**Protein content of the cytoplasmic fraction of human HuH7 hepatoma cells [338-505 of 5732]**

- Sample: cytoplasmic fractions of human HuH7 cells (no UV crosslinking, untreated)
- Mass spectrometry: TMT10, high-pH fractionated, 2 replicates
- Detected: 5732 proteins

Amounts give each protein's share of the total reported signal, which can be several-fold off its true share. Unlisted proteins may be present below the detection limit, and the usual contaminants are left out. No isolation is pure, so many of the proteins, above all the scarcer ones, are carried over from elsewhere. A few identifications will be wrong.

Basic leucine zipper and W2 domain-containing protein 2 (BZW2) [E7ETZ4]: 0.06%; Succinate dehydrogenase [ubiquinone] flavoprotein subunit, mitochondrial (SDHA) [P31040]: 0.06%, annotated in: mitochondrion; Acetyl-CoA carboxylase 1 (ACACA) [Q13085]: 0.059%, annotated in: cytoplasm and cytosol; SUMO-activating enzyme subunit 2 (UBA2) [Q9UBT2]: 0.059%, annotated in: cytoplasm and nucleus; RNA cytosine C(5)-methyltransferase NSUN2 (NSUN2) [Q08J23]: 0.059%, annotated in: nucleus and nucleolus; ATP synthase F(1) complex subunit gamma, mitochondrial (ATP5F1C) [P36542]: 0.059%, annotated in: mitochondrion; L-lactate dehydrogenase A chain (LDHA) [P00338]: 0.059%, annotated in: cytoplasm; Transport and Golgi organization protein 1 homolog (MIA3) [Q5JRA6]: 0.059%, annotated in: endoplasmic reticulum; Enhancer of mRNA-decapping protein 4 (EDC4) [Q6P2E9]: 0.059%, annotated in: cytoplasm and p-body; Peptidyl-prolyl cis-trans isomerase B (PPIB) [P23284]: 0.058%, annotated in: virion and endoplasmic reticulum; Thioredoxin reductase 1, cytoplasmic (TXNRD1) [Q16881]: 0.058%, annotated in: cytoplasm and nucleus; CCR4-NOT transcription complex subunit 1 (CNOT1) [A5YKK6]: 0.058%, annotated in: cytoplasm and p-body; Elongation factor Tu, mitochondrial (TUFM) [P49411]: 0.058%, annotated in: mitochondrion.
T-complex protein 1 subunit zeta (CCT6A) [P40227]: 0.058%, annotated in: cytoplasm; Protein enabled homolog (ENAH) [A0A075B6E5]: 0.058%; PDZ and LIM domain protein 5 (PDLIM5) [Q96HC4]: 0.058%, annotated in: postsynaptic density and presynapse; Protein ERGIC-53 (LMAN1) [P49257]: 0.058%, annotated in: endoplasmic reticulum and Golgi; Alcohol dehydrogenase class-3 (ADH5) [P11766]: 0.058%, annotated in: cytoplasm; NSFL1 cofactor p47 (NSFL1C) [Q9UNZ2]: 0.058%, annotated in: nucleus and Golgi; Septin-7 (SEPTIN7) [Q16181]: 0.057%, annotated in: cytoplasm and chromosome; V-type proton ATPase subunit C 1 (ATP6V1C1) [P21283]: 0.057%, annotated in: cytoplasmic vesicle and secretory vesicle; Dynactin subunit 1 (DCTN1) [E7EX90]: 0.057%; Rab GDP dissociation inhibitor beta (GDI2) [P50395]: 0.057%, annotated in: cytoplasm and membrane; Helicase MOV-10 (MOV10) [Q9HCE1]: 0.057%, annotated in: cytoplasm and p-body; Protein PRRC2A (PRRC2A) [P48634]: 0.057%, annotated in: cytoplasm and nucleus; Gem-associated protein 5 (GEMIN5) [Q8TEQ6]: 0.057%, annotated in: nucleus and nucleoplasm.
Nck-associated protein 1 (NCKAP1) [Q9Y2A7]: 0.057%, annotated in: cell membrane and cell projection; Breakpoint cluster region protein (BCR) [P11274]: 0.057%, annotated in: postsynaptic density and cell projection; Glucosidase 2 subunit beta (PRKCSH) [K7ELL7]: 0.057%; Hydroxymethylglutaryl-CoA synthase, cytoplasmic (HMGCS1) [Q01581]: 0.057%, annotated in: cytoplasm; Echinoderm microtubule-associated protein-like 4 (EML4) [Q9HC35]: 0.056%, annotated in: cytoplasm and cytoskeleton; Actin-binding protein WASF2 (WASF2) [Q9Y6W5]: 0.056%, annotated in: cytoplasm and cytoskeleton; Large ribosomal subunit protein eL18 (RPL18) [Q07020]: 0.056%, annotated in: cytoplasm and cytosol; Midasin (MDN1) [Q9NU22]: 0.056%, annotated in: nucleus and nucleolus; RNA polymerase-associated protein RTF1 homolog (RTF1) [Q92541]: 0.056%, annotated in: nucleus and nucleoplasm; Golgin subfamily A member 3 (GOLGA3) [Q08378]: 0.056%, annotated in: cytoplasm and Golgi; Serrate RNA effector molecule homolog (SRRT) [Q9BXP5]: 0.056%, annotated in: nucleus and nucleoplasm; Activating signal cointegrator 1 complex subunit 3 (ASCC3) [Q8N3C0]: 0.056%, annotated in: nucleus and cytoplasm; Signal recognition particle subunit SRP72 (SRP72) [O76094]: 0.056%, annotated in: cytoplasm and endoplasmic reticulum.
Protein SET (SET) [Q01105]: 0.056%, annotated in: cytoplasm and cytosol; Solute carrier family 25 member 3 (SLC25A3) [Q00325]: 0.056%, annotated in: mitochondrion; Isoleucine--tRNA ligase, mitochondrial (IARS2) [Q9NSE4]: 0.056%, annotated in: mitochondrion; Electron transfer flavoprotein subunit beta (ETFB) [P38117]: 0.056%, annotated in: mitochondrion; 40S ribosomal protein S9 (RPS9) [A0A024R4M0]: 0.056%; General transcription factor II-I (GTF2I) [P78347]: 0.055%, annotated in: cytoplasm and nucleus; 60S ribosomal protein L10 (RPL10) [F8W7C6]: 0.055%; Mitochondrial proton/calcium exchanger protein (LETM1) [O95202]: 0.055%, annotated in: mitochondrion; Hepatoma-derived growth factor (HDGF) [P51858]: 0.055%, annotated in: nucleus and cytoplasm; Protein MON2 homolog (MON2) [Q7Z3U7]: 0.055%, annotated in: early endosome membrane; Glucose-6-phosphate 1-dehydrogenase (G6PD) [P11413]: 0.055%, annotated in: cytoplasm and cytosol; Isocitrate dehydrogenase [NADP], mitochondrial (IDH2) [P48735]: 0.055%, annotated in: mitochondrion; Craniofacial development protein 1 (CFDP1) [Q9UEE9]: 0.055%, annotated in: chromosome and centromere.
Heterogeneous nuclear ribonucleoprotein U-like protein 1 (HNRNPUL1) [A0A0A0MRA5]: 0.054%; Vesicle-fusing ATPase (NSF) [I3L0N3]: 0.054%; DNA replication licensing factor MCM4 (MCM4) [P33991]: 0.054%, annotated in: nucleus and chromosome; ATP-dependent RNA helicase DHX30 (DHX30) [Q7L2E3]: 0.054%, annotated in: cytoplasm and mitochondrion; SUMO-activating enzyme subunit 1 (SAE1) [Q9UBE0]: 0.054%, annotated in: nucleus; Eukaryotic translation initiation factor 4 gamma 2 (EIF4G2) [P78344]: 0.054%; DnaJ homolog subfamily C member 13 (DNAJC13) [O75165]: 0.054%, annotated in: early endosome and early endosome membrane; Phosphoglycerate kinase 1 (PGK1) [P00558]: 0.053%, annotated in: cytoplasm and cytosol; Eukaryotic translation initiation factor 3 subunit G (EIF3G) [K7ER90]: 0.053%; Eukaryotic translation initiation factor 1A, X-chromosomal (EIF1AX) [P47813]: 0.053%, annotated in: cytoplasm; Reticulon-1 (RTN1) [Q16799]: 0.053%, annotated in: endoplasmic reticulum and Golgi; Plexin-B2 (PLXNB2) [O15031]: 0.053%, annotated in: cell membrane; Elongator complex protein 1 (ELP1) [O95163]: 0.053%, annotated in: cytoplasm and nucleus.
Unconventional myosin-Ib (MYO1B) [E9PDF6]: 0.053%; AP-3 complex subunit delta-1 (AP3D1) [O14617]: 0.053%, annotated in: cytoplasm and Golgi; Exosome RNA helicase MTR4 (MTREX) [P42285]: 0.053%, annotated in: nucleus and nucleoplasm; Structural maintenance of chromosomes protein (SMC1A) [G8JLG1]: 0.053%; Non-selective voltage-gated ion channel VDAC1 (VDAC1) [P21796]: 0.053%, annotated in: mitochondrion and cell membrane; MICOS complex subunit MIC60 (IMMT) [C9J406]: 0.052%; Myosin-14 (MYH14) [Q7Z406]: 0.052%; Splicing factor 3B subunit 3 (SF3B3) [Q15393]: 0.052%, annotated in: nucleus; Ubiquitin carboxyl-terminal hydrolase 14 (USP14) [P54578]: 0.052%, annotated in: cytoplasm and cell membrane; IQ motif and SEC7 domain-containing protein 1 (IQSEC1) [Q6DN90]: 0.052%, annotated in: cytoplasm and nucleus; Chaperone Ric-8A (RIC8A) [Q9NPQ8]: 0.052%, annotated in: cytoplasm and cell cortex; CLIP-associating protein 2 (CLASP2) [E7EW49]: 0.052%; Ephrin type-A receptor 2 (EPHA2) [P29317]: 0.052%, annotated in: cell membrane and cell projection.
Dynamin-like GTPase OPA1, mitochondrial (OPA1) [O60313]: 0.052%, annotated in: mitochondrion; Elongation factor 1-delta (EEF1D) [P29692]: 0.051%, annotated in: nucleus; Importin-9 (IPO9) [Q96P70]: 0.051%, annotated in: cytoplasm and nucleus; Structural maintenance of chromosomes protein 3 (SMC3) [Q9UQE7]: 0.051%, annotated in: nucleus and chromosome; Dolichyl-diphosphooligosaccharide--protein glycosyltransferase subunit 2 (RPN2) [P04844]: 0.051%, annotated in: endoplasmic reticulum; ATP-binding cassette sub-family E member 1 (ABCE1) [P61221]: 0.051%, annotated in: cytoplasm and mitochondrion; A-kinase anchor protein 9 (AKAP9) [A0A0A0MRE9]: 0.051%; Ras-related protein Rab-1A (RAB1A) [P62820]: 0.051%, annotated in: Golgi and endoplasmic reticulum; Eukaryotic translation initiation factor 2 subunit 2 (EIF2S2) [P20042]: 0.051%, annotated in: cytoplasm and cytosol; 40S ribosomal protein S24 (RPS24) [A0A087WUS0]: 0.051%; 60S ribosomal protein L17 (RPL17) [A0A087WXM6]: 0.05%; Argininosuccinate lyase (ASL) [P04424]: 0.05%; Heat shock 70 kDa protein 4L (HSPA4L) [O95757]: 0.05%, annotated in: cytoplasm and nucleus.
Clathrin interactor 1 (CLINT1) [Q14677]: 0.05%, annotated in: cytoplasm and perinuclear region; 4-trimethylaminobutyraldehyde dehydrogenase (ALDH9A1) [P49189]: 0.05%, annotated in: cytoplasm and cytosol; Zinc phosphodiesterase ELAC protein 2 (ELAC2) [Q9BQ52]: 0.05%, annotated in: mitochondrion and nucleus; RNA polymerase II-associated factor 1 homolog (PAF1) [Q8N7H5]: 0.05%, annotated in: nucleus; 60S ribosomal protein L18a (RPL18A) [M0R1A7]: 0.05%; Phosphoacetylglucosamine mutase (PGM3) [O95394]: 0.05%; Phosphopentomutase (PGM2) [Q96G03]: 0.05%, annotated in: cytoplasm and cytosol; Tight junction protein 1 (Zona occludens 1), isoform CRA_a (TJP1) [G3V1L9]: 0.049%; Actin-related protein 2/3 complex subunit 2 (ARPC2) [O15144]: 0.049%, annotated in: cytoplasm and cytoskeleton; Ras-related protein Rab-14 (RAB14) [P61106]: 0.049%, annotated in: recycling endosome and early endosome membrane; Huntingtin (HTT) [P42858]: 0.049%, annotated in: cytoplasm and nucleus; Phosphoglycerate mutase 1 (PGAM1) [P18669]: 0.049%; Importin-5 (IPO5) [O00410]: 0.049%, annotated in: cytoplasm and nucleus.
Catenin delta-1 (CTNND1) [O60716]: 0.049%, annotated in: cell junction and adherens junction; GRB10-interacting GYF protein 2 (GIGYF2) [Q6Y7W6]: 0.049%; Nuclear pore complex protein Nup205 (NUP205) [Q92621]: 0.049%, annotated in: nucleus and nuclear pore complex; Dolichyl-diphosphooligosaccharide--protein glycosyltransferase 48 kDa subunit (DDOST) [A0A0C4DGS1]: 0.049%; Platelet-activating factor acetylhydrolase IB subunit alpha (PAFAH1B1) [I3L3N5]: 0.049%; 5'-3' exoribonuclease 2 (XRN2) [Q9H0D6]: 0.049%, annotated in: nucleus and nucleolus; Protein transport protein Sec16A (SEC16A) [F1T0I1]: 0.048%; Proliferating cell nuclear antigen (PCNA) [P12004]: 0.048%, annotated in: nucleus; Rab3 GTPase-activating protein non-catalytic subunit (RAB3GAP2) [Q9H2M9]: 0.048%, annotated in: cytoplasm and endoplasmic reticulum; Ubiquitin carboxyl-terminal hydrolase 7 (USP7) [Q93009]: 0.048%, annotated in: nucleus and cytoplasm; Hsp90 co-chaperone Cdc37 (CDC37) [Q16543]: 0.048%, annotated in: cytoplasm; General transcription factor IIF subunit 1 (GTF2F1) [P35269]: 0.048%, annotated in: nucleus; Phosphoglucomutase-1 (PGM1) [P36871]: 0.048%, annotated in: cytoplasm.
Small ribosomal subunit protein mS39 (PTCD3) [Q96EY7]: 0.048%, annotated in: mitochondrion; E3 ubiquitin-protein ligase UBR5 (UBR5) [E7EMW7]: 0.048%; Signal peptide peptidase (HM13) [Q8TCT9]: 0.048%, annotated in: endoplasmic reticulum and membrane; Eukaryotic translation initiation factor 3 subunit H (EIF3H) [A0A087WZK9]: 0.048%; Importin subunit alpha-1 (KPNA2) [P52292]: 0.048%, annotated in: cytoplasm and nucleus; GMP synthase [glutamine-hydrolyzing] (GMPS) [P49915]: 0.048%, annotated in: cytoplasm and cytosol; Dedicator of cytokinesis protein 7 (DOCK7) [H0Y7L2]: 0.047%; Protein arginine N-methyltransferase 1 (PRMT1) [Q99873]: 0.047%, annotated in: nucleus and nucleoplasm; Small ribosomal subunit protein uS13 (RPS18) [P62269]: 0.047%, annotated in: cytoplasm; Annexin (ANXA6) [E5RK69]: 0.047%; Electron transfer flavoprotein subunit alpha, mitochondrial (ETFA) [P13804]: 0.047%, annotated in: mitochondrion; Calpain-1 catalytic subunit (CAPN1) [P07384]: 0.047%, annotated in: cytoplasm and cell membrane; RNA-splicing ligase RtcB homolog (RTCB) [Q9Y3I0]: 0.047%, annotated in: nucleus and cytoplasm.
Testin (TES) [Q9UGI8]: 0.047%, annotated in: cytoplasm and cell junction; Receptor of-activated protein C kinase 1 (RACK1) [D6RF23]: 0.047%; 26S proteasome regulatory subunit 7 (PSMC2) [P35998]: 0.047%, annotated in: cytoplasm; Delta(3,5)-Delta(2,4)-dienoyl-CoA isomerase, mitochondrial (ECH1) [Q13011]: 0.047%, annotated in: mitochondrion and peroxisome; Leukocyte elastase inhibitor (SERPINB1) [P30740]: 0.046%, annotated in: secreted and cytoplasm; ATP-dependent RNA helicase DHX29 (DHX29) [A0A087WYN9]: 0.046%; CLIP-associating protein 1 (CLASP1) [Q7Z460]: 0.046%, annotated in: cytoplasm and cytoskeleton; Basal cell adhesion molecule (BCAM) [P50895]: 0.046%, annotated in: cell membrane; Ran GTPase-activating protein 1 (RANGAP1) [P46060]: 0.046%, annotated in: cytoplasm and nucleus; Fanconi anemia group I protein (FANCI) [Q9NVI1]: 0.046%, annotated in: nucleus and cytoplasm; Ubiquitin-protein ligase E3A (UBE3A) [Q05086]: 0.046%, annotated in: cytoplasm and nucleus; Protein RCC2 (RCC2) [Q9P258]: 0.046%, annotated in: nucleus and nucleolus; [F-actin]-monooxygenase MICAL3 (MICAL3) [Q7RTP6]: 0.046%, annotated in: cytoplasm and cell cortex.
Proteasome subunit beta type-5 (PSMB5) [P28074]: 0.046%, annotated in: cytoplasm and nucleus; Protein disulfide-isomerase A6 (PDIA6) [Q15084]: 0.046%, annotated in: endoplasmic reticulum and cell membrane; Actin-related protein 2 (ACTR2) [P61160]: 0.046%, annotated in: cytoplasm and cytoskeleton; 26S proteasome regulatory subunit 8 (PSMC5) [P62195]: 0.046%, annotated in: cytoplasm and nucleus; Proteasome subunit alpha type-7 (PSMA7) [O14818]: 0.046%, annotated in: cytoplasm and nucleus; Malate dehydrogenase, cytoplasmic (MDH1) [P40925]: 0.046%, annotated in: cytoplasm and cytosol; Glycine dehydrogenase (decarboxylating), mitochondrial (GLDC) [P23378]: 0.046%, annotated in: mitochondrion; Perilipin-2 (PLIN2) [Q99541]: 0.046%, annotated in: membrane and lipid droplet; Large ribosomal subunit protein eL36 (RPL36) [Q9Y3U8]: 0.045%, annotated in: cytoplasm and cytosol; Polyadenylate-binding protein 4 (PABPC4) [Q13310]: 0.045%, annotated in: cytoplasm; DnaJ homolog subfamily A member 1 (DNAJA1) [P31689]: 0.045%, annotated in: membrane and cytoplasm; Sodium bicarbonate cotransporter 3 (SLC4A7) [Q9Y6M7]: 0.045%, annotated in: basolateral cell membrane and apical cell membrane; 182 kDa tankyrase-1-binding protein (TNKS1BP1) [Q9C0C2]: 0.045%, annotated in: nucleus and cytoplasm.
HBS1-like protein (HBS1L) [Q9Y450]: 0.045%, annotated in: cytoplasm; Protein flightless-1 homolog (FLII) [Q13045]: 0.045%, annotated in: nucleus and cytoplasm; Serine-threonine kinase receptor-associated protein (STRAP) [Q9Y3F4]: 0.045%, annotated in: cytoplasm and nucleus; FACT complex subunit SSRP1 (SSRP1) [Q08945]: 0.045%, annotated in: nucleus and nucleolus; 60S acidic ribosomal protein P0 (RPLP0) [F8VZS0]: 0.045%; Heterogeneous nuclear ribonucleoprotein Q (SYNCRIP) [O60506]: 0.045%, annotated in: cytoplasm and microsome; Probable ATP-dependent RNA helicase DDX6 (DDX6) [P26196]: 0.045%, annotated in: cytoplasm and p-body; Bridge-like lipid transfer protein family member 3B (BLTP3B) [A0JNW5]: 0.045%, annotated in: cytoplasm and cytosol; 26S protease regulatory subunit 10B (PSMC6) [A0A087X2I1]: 0.045%; Proteasome adapter and scaffold protein ECM29 (ECPAS) [Q5VYK3]: 0.045%, annotated in: endoplasmic reticulum and endosome; Spectrin beta chain, non-erythrocytic 2 (SPTBN2) [O15020]: 0.045%, annotated in: cytoplasm and cytoskeleton; LIM domain and actin-binding protein 1 (LIMA1) [Q9UHB6]: 0.045%, annotated in: cytoplasm and cell junction.